RpS26, Small ribosomal subunit protein eS26 in Drosophila melanogaster

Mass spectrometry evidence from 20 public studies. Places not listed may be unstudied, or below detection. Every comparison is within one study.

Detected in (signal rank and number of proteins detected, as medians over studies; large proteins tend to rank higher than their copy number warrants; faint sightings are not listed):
  prepupa [rank 260 of 6900 (1 study)]
  testis [rank 250 of 5700 (1 study)]
  larva [rank 320 of 5100 (2 studies, 290 to 350)]
  male accessory gland [rank 210 of 1500 (1 study)]
  whole body [rank 380 of 3100 (3 studies, 210 to 560)]
  S2 cells [rank 280 of 1400 (1 study)]
  S2 cells (Drosophila melanogaster with Cricket paralysis virus) [rank 310 of 1400 (1 study)]
  head [rank 700 of 5300 (3 studies, 370 to 1000)]
  midgut [rank 590 of 2400 (1 study)]
  female reproductive tract [rank 540 of 1700 (1 study)]
  S2R+ cells [rank 1400 of 4200 (1 study)]
  preblastoderm embryo extract [rank 1200 of 2500 (1 study)]

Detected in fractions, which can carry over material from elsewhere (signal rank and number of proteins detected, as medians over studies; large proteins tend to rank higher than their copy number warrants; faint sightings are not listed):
  L2-4 cells, membranes [rank 17 of 3900 (1 study)]
  L2-4 cells, cytoplasm [rank 16 of 3300 (1 study)]
  L2-4 cells, final pellet [rank 18 of 3300 (1 study)]
  L2-4 cells, soluble nuclear extract [rank 24 of 3800 (1 study)]
  embryo, nucleus [rank 35 of 3600 (1 study)]
  L2-4 cells, chromatin [rank 65 of 3400 (1 study)]
  S2 cells, lipid droplets [rank 220 of 4100 (1 study)]
  embryo, nuclear matrix [rank 170 of 1300 (1 study)]
  Kc167 cells, nucleus [rank 360 of 3600 (1 study)]
  brain, mitochondria [rank 600 of 2000 (1 study)]

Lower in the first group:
  P. entomophila infection (16 h) vs uninfected [dissected guts of adult female Drosophila melanogaster]: 1.9× (n=5)
  Fl(2)d knockdown vs lacZ control knockdown [Drosophila S2R+ cells]: 1.8× (n=4)